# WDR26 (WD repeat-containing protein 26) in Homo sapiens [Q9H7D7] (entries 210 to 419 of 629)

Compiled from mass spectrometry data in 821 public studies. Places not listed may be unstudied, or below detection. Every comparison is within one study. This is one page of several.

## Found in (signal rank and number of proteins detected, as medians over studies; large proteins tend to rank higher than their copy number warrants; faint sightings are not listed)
* vertebra	no. 2500 of 5700 (1 study)
* THP-1 cells (Homo sapiens with Mycobacterium marinum)	no. 1800 of 3100 (1 study)
* PC-3 cells	no. 2600 of 6400 (9 studies, middle half 2300 to 3700)
* esophagus	no. 2500 of 5900 (2 studies, 2500 to 2600)
* HBLAK cells	no. 1600 of 2400 (1 study)
* EA.hy926 cells	no. 2900 of 7900 (2 studies, 2600 to 3300)
* placenta barrier model	no. 2800 of 7000 (1 study)
* colon cancer cells	no. 2600 of 6100 (1 study)
* neural stem cells	no. 3000 of 8400 (2 studies, 2800 to 3200)
* MM6 cells	no. 2500 of 5900 (1 study)
* urothelial cells (Homo sapiens with BK polyomavirus)	no. 2900 of 7500 (1 study)
* SK-N-BE(2) cells (Homo sapiens with Human alphaherpesvirus 3)	no. 2500 of 5600 (1 study)
* HEK293 Flp-In cells	no. 3000 of 8400 (1 study)
* Mono-Mac-6 cells	no. 2600 of 6000 (1 study)
* urothelial cells	no. 2900 of 7500 (1 study)
* OCI-AML3 cells	no. 2200 of 4300 (3 studies, 2000 to 2200)
* SIG-M5 cells	no. 2500 of 5800 (1 study)
* temporal lobe	no. 2000 of 3800 (1 study)
* pericytes (Homo sapiens with Severe acute respiratory syndrome coronavirus 2)	no. 2700 of 6500 (1 study)
* microglia	no. 2800 of 7200 (1 study)
* glioblastoma stem cells	no. 1900 of 3400 (1 study)
* SD-1 cells	no. 2500 of 5700 (1 study)
* HCC1937 cells	no. 2100 of 4100 (1 study)
* NCI-H1975 cells	no. 2500 of 5500 (2 studies, 2100 to 2800)
* Huh7 cells	no. 2900 of 7500 (8 studies, middle half 2700 to 3400)
* skin fibroblasts	no. 2200 of 4400 (7 studies, 1800 to 5600)
* telencephalic organoids	no. 2600 of 5900 (1 study)
* MCF10A cells	no. 2700 of 6300 (7 studies, 1400 to 3300)
* Caco-2 cells (Homo sapiens with Severe acute respiratory syndrome coronavirus 2)	no. 2900 of 7400 (1 study)
* hippocampus	no. 2300 of 4700 (2 studies, 2100 to 2500)
* PNT1A cells	no. 2500 of 5300 (1 study)
* NCI-H1568 cells	no. 2900 of 7200 (1 study)
* skull	no. 2400 of 5100 (1 study)
* iPS cells	no. 2900 of 7100 (2 studies, 2800 to 3000)
* SCC13 cells	no. 2200 of 4400 (1 study)
* trophectoderm-like cells	no. 3200 of 8600 (1 study)
* iPSC-derived neural cells	no. 3100 of 8300 (1 study)
* NCI-H660 cells	no. 3300 of 9500 (1 study)
* KARPAS-45 cells	no. 2000 of 3400 (1 study)
* A2780 cells	no. 3000 of 7600 (2 studies, 2400 to 3500)
* NB1 cells	no. 3100 of 8300 (2 studies, 2500 to 3700)
* macrophages	no. 2000 of 3600 (2 studies, 1500 to 2600)
* UT-7 cells	no. 2600 of 5900 (1 study)
* C-28/I2 cells	no. 2100 of 3800 (1 study)
* CD8+ T cells	no. 1800 of 2900 (1 study)
* coronary artery endothelial cells	no. 2400 of 4800 (2 studies, 1900 to 2800)
* pancreatic duct-like organoids	no. 2500 of 5200 (2 studies, 2400 to 2500)
* PANC-1 cells	no. 2900 of 7200 (4 studies, 2000 to 3600)
* NB4 cells	no. 2700 of 6000 (1 study)
* urothelial tumor cells	no. 2100 of 3700 (1 study)
* synovial membrane	no. 2900 of 7000 (1 study)
* perirhinal cortex	no. 2400 of 4900 (1 study)
* tumor pericytes	no. 2600 of 5600 (1 study)
* AC16 cells (Homo sapiens with Severe acute respiratory syndrome coronavirus 2)	no. 2300 of 4400 (1 study)
* cultured cancer cells	no. 3200 of 8300 (1 study)
* ME-1 cells	no. 2600 of 5800 (1 study)
* prostate cancer organoids	no. 2900 of 7100 (1 study)
* neutrophils	no. 2200 of 3900 (2 studies, 1600 to 2800)
* CA1 region of hippocampus	no. 2500 of 5300 (1 study)
* colorectal tumor	no. 3100 of 8000 (2 studies, 1900 to 4300)
* diffuse intrinsic pontine glioma cells	no. 2200 of 4100 (1 study)
* dermal lymphatic endothelial cells	no. 2400 of 4600 (1 study)
* LS1034 cells	no. 3100 of 7900 (1 study)
* NCI-H2030 cells	no. 2600 of 5600 (2 studies, 2100 to 3100)
* HFFF-TERT fibroblasts (Homo sapiens with Vaccinia virus)	no. 2900 of 6900 (2 studies, 2700 to 3100)
* HCT116 cells	no. 2700 of 5900 (26 studies, middle half 2400 to 2900)
* SEM cells	no. 3100 of 8100 (1 study)
* MCF7-TR cells	no. 1900 of 3100 (1 study)
* platelets	no. 2100 of 3500 (4 studies, 1300 to 2300)
* MDA-MB-231 cells	no. 2500 of 5100 (25 studies, middle half 2400 to 2900)
* monocytes	no. 1900 of 2800 (1 study)
* iPSC-derived macrophages	no. 2500 of 5300 (3 studies, 2200 to 3300)
* HEK293T cells (Homo sapiens with Severe acute respiratory syndrome coronavirus 2)	no. 2500 of 5200 (1 study)
* mature monocyte-derived dendritic cells (Homo sapiens with human herpesvirus 1)	no. 2200 of 3800 (1 study)
* brain microvascular endothelial cells	no. 2500 of 4900 (5 studies, 2200 to 3800)
* HFF-1 cells (Homo sapiens with Human betaherpesvirus 5)	no. 2500 of 5100 (1 study)
* prefrontal cortex	no. 3300 of 8500 (1 study)
* giant cell tumor of bone cells	no. 3000 of 7000 (1 study)
* LS180 cells	no. 3700 of 11000 (1 study)
* glioblastoma cells	no. 2900 of 6800 (4 studies, 1400 to 3300)
* Flp-In T-REx 293 cells	no. 3200 of 8300 (1 study)
* KM12 cells	no. 2900 of 6700 (1 study)
* WPMY-1 cells	no. 2000 of 3100 (1 study)
* Kasumi-1 cells	no. 2500 of 5000 (2 studies, 2300 to 2800)
* HFFF-TERT fibroblasts	no. 2900 of 6900 (2 studies, 2600 to 3300)
* urothelial tumoroids	no. 2200 of 3800 (1 study)
* Calu-3 cells	no. 3100 of 7400 (2 studies, 2800 to 3300)
* luminal progenitor cells	no. 2700 of 5800 (1 study)
* PC-3 and PC-3M cells	no. 1800 of 2600 (1 study)
* A-498 cells	no. 3100 of 7400 (1 study)
* neuroblastoma cells	no. 2200 of 3800 (1 study)
* T-ALL cells	no. 3100 of 7500 (1 study)
* Hs 578T cells	no. 2700 of 5600 (2 studies, 2000 to 3400)
* HaCaT cells	no. 3300 of 8400 (3 studies, 3100 to 3800)
* IMR-32 cells	no. 2000 of 3200 (1 study)
* A549 cells	no. 3000 of 7100 (18 studies, middle half 2400 to 3400)
* liver spheroids	no. 2800 of 5900 (1 study)
* PeTa cells	no. 2200 of 3700 (1 study)
* white matter	no. 3000 of 6900 (1 study)
* SK-MEL-2 cells	no. 2900 of 6600 (1 study)
* iPSC-derived cardiac cells	no. 3000 of 6800 (1 study)
* PLB-985 cells	no. 2800 of 5900 (1 study)
* KYSE-270 cells	no. 3300 of 8300 (1 study)
* sperm	no. 2600 of 5000 (4 studies, 1800 to 3000)
* T cells	no. 2300 of 4100 (4 studies, 1800 to 2900)
* CD34+ hematopoietic stem/progenitor cells	no. 3000 of 7000 (1 study)
* A549-hACE2 cells (Homo sapiens with Severe acute respiratory syndrome coronavirus 2)	no. 3000 of 6700 (1 study)
* myoblasts (Homo sapiens with Zika virus)	no. 2100 of 3300 (1 study)
* SK-MEL-147 cells	no. 3300 of 8000 (1 study)
* A549 cells (Homo sapiens with Human adenovirus C serotype 5)	no. 2700 of 5600 (1 study)
* ovarian clear cell carcinoma cells	no. 2900 of 6100 (1 study)
* NCI-H1650 cells	no. 2100 of 3300 (1 study)
* DKFZ-BT66 cells	no. 2800 of 5700 (1 study)
* peripheral blood mononuclear cells	no. 2900 of 6100 (4 studies, 2000 to 3500)
* Tig120 fibroblasts	no. 2200 of 3500 (1 study)
* medulla oblongata	no. 2000 of 2900 (1 study)
* U2OS cells	no. 3000 of 6700 (12 studies, middle half 2400 to 3400)
* A549-hACE2 cells	no. 3000 of 6700 (1 study)
* HFF-1 cells (Homo sapiens with Monkeypox virus)	no. 2000 of 3000 (1 study)
* brain	no. 2500 of 4700 (3 studies, 2300 to 3300)
* lung adenocarcinoma cells	no. 3100 of 7100 (2 studies, 2600 to 3700)
* HPAF-II cells	no. 2600 of 4900 (1 study)
* HUVEC	no. 3000 of 6500 (5 studies, 2600 to 3900)
* A431 cells	no. 3300 of 8000 (2 studies, 3300 to 3400)
* SW620 cells	no. 3100 of 6800 (3 studies, 3000 to 3200)
* monocytes (Homo sapiens with Zika virus)	no. 2000 of 2800 (1 study)
* DLD-1 cells	no. 2800 of 5600 (6 studies, 1600 to 3000)
* SW1463 cells	no. 3500 of 8600 (1 study)
* RPE1 cells	no. 2700 of 5100 (2 studies, 2600 to 2700)
* colon	no. 2900 of 5800 (2 studies, 2500 to 3200)
* HepG2 cells	no. 3000 of 6400 (18 studies, middle half 2200 to 3700)
* U1 cells (Homo sapiens with Human immunodeficiency virus 1)	no. 3000 of 6400 (1 study)
* leukemic stem/progenitor cells	no. 3300 of 7800 (1 study)
* hematopoietic stem cells	no. 2200 of 3500 (1 study)
* choroid plexus organoids	no. 3000 of 6300 (1 study)
* SW480 cells	no. 3100 of 6900 (7 studies, 1600 to 3800)
* SK-MEL-239 cells	no. 2600 of 4700 (1 study)
* KM12SM cells	no. 3100 of 6700 (1 study)
* UPMD2 cells	no. 2100 of 3200 (1 study)
* U-937 cells	no. 3100 of 6400 (3 studies, 2900 to 4000)
* OE33 cells	no. 2300 of 3700 (1 study)
* SK-N-BE(2) cells	no. 3100 of 6600 (2 studies, 2600 to 3600)
* melanoma	no. 3300 of 7300 (3 studies, 1100 to 3300)
* neural progenitor cells	no. 3300 of 7300 (3 studies, 2600 to 4400)
* dermal microvascular endothelial cells	no. 3100 of 6700 (2 studies, 2800 to 3500)
* prostate cancer cells	no. 3500 of 8400 (2 studies, 3400 to 3600)
* mature monocyte-derived dendritic cells (Homo sapiens with human herpesvirus 2)	no. 2400 of 3800 (1 study)
* BLM cells	no. 3400 of 7700 (1 study)
* HAP1 cells	no. 3200 of 7100 (9 studies, middle half 3200 to 4200)
* pluripotent stem cell-derived neurons	no. 2500 of 4100 (1 study)
* Ramos cells	no. 3100 of 6600 (3 studies, 2500 to 4500)
* bone marrow mesenchymal stem cells	no. 2900 of 5500 (2 studies, 2400 to 3300)
* LS174T cells	no. 3000 of 6000 (1 study)
* HFF-1 cells	no. 2800 of 5400 (3 studies, 2100 to 2900)
* KGN cells	no. 2600 of 4600 (2 studies, 2400 to 2800)
* 22Rv1 cells	no. 3000 of 6000 (5 studies, 2400 to 3600)
* blood neutrophils	no. 2400 of 4000 (6 studies, 1600 to 2800)
* HMEC-1 cells	no. 2200 of 3300 (1 study)
* SUP-T1 cells	no. 2200 of 3100 (1 study)
* neurons	no. 2900 of 5800 (1 study)
* double-positive cells	no. 3000 of 5800 (1 study)
* SKOV3-IP1 cells	no. 3100 of 6300 (1 study)
* thoracic aorta	no. 3200 of 6800 (1 study)
* AML cells	no. 3000 of 5800 (4 studies, 1700 to 3300)
* IMR-90 cells	no. 3400 of 7500 (1 study)
* RPMI-8226 cells	no. 3100 of 6200 (2 studies, 2700 to 3400)
* DKFZ-BT40 cells	no. 2900 of 5600 (1 study)
* N/TERT keratinocytes	no. 2700 of 4700 (1 study)
* dermal fibroblasts	no. 3000 of 5800 (6 studies, 2200 to 3400)
* renal proximal tubular epithelial cells (Homo sapiens with BK polyomavirus)	no. 3400 of 7500 (1 study)
* HT-29 cells	no. 3600 of 8300 (4 studies, 2900 to 4300)
* bone marrow stromal stem cells	no. 2400 of 3700 (1 study)
* breast tumor	no. 2800 of 4900 (3 studies, 2300 to 2900)
* EBC-1 cells	no. 3300 of 7100 (1 study)
* ARPE-19 cells	no. 3600 of 8300 (1 study)
* Caco-2 cells	no. 3400 of 7100 (2 studies, 2900 to 3800)
* LNCaP cells	no. 3200 of 6300 (5 studies, 1700 to 4000)
* MFM223 and MDA-MB-231 cells	no. 3300 of 6900 (1 study)
* imBMEP-A cells	no. 2400 of 3500 (1 study)
* cerebral cortex	no. 3000 of 5600 (3 studies, 2200 to 3500)
* NBL-S cells	no. 2500 of 3900 (1 study)
* medulloblastoma tumor	no. 3700 of 8300 (1 study)
* osteoblasts	no. 3400 of 7100 (1 study)
* renal proximal tubular epithelial cells	no. 3500 of 7500 (1 study)
* cerebral organoids	no. 3300 of 6800 (5 studies, 2600 to 4200)
* Panc 10.05 cells	no. 3000 of 5500 (1 study)
* paraganglioma	no. 2400 of 3500 (1 study)
* stratum corneum	no. 2400 of 3500 (1 study)
* skin	no. 2800 of 4700 (3 studies, 1600 to 2800)
* medulloblastoma	no. 3600 of 7700 (2 studies, 3500 to 3600)
* embryonic stem cells	no. 3500 of 7200 (5 studies, 3400 to 3800)
* AMO-1 cells	no. 2900 of 5300 (1 study)
* skin-derived mast cells	no. 2600 of 4100 (1 study)
* acute myeloid leukemia cells	no. 2700 of 4300 (1 study)
* JeKo-1 cells	no. 3100 of 5500 (1 study)
* osteosarcoma cells	no. 3500 of 7100 (1 study)
* pluripotent stem cells	no. 3100 of 5600 (1 study)
* monocyte-derived mature dendritic cells	no. 2600 of 3900 (1 study)
* U251 cells	no. 3400 of 6600 (2 studies, 2400 to 4400)
* aortic endothelial cells	no. 3200 of 6100 (2 studies, 2500 to 4000)
* lung tumor	no. 2800 of 4700 (3 studies, 2400 to 3500)
* KBM-7 cells	no. 3600 of 7500 (1 study)
* temporal cortex	no. 2900 of 4800 (2 studies, 2800 to 2900)
* endothelial cells	no. 2700 of 4300 (1 study)
* A549 cells (Homo sapiens with Influenza A virus)	no. 3800 of 8600 (3 studies, 1000 to 4300)
* HMy2.C1R cells	no. 3700 of 7700 (1 study)
* KMS-34 cells	no. 2800 of 4700 (1 study)
* BE(2)-C cells	no. 3600 of 7400 (1 study)
* SK-OV-3 cells	no. 2900 of 4800 (1 study)
* H441 cells	no. 3700 of 7700 (2 studies, 3400 to 4000)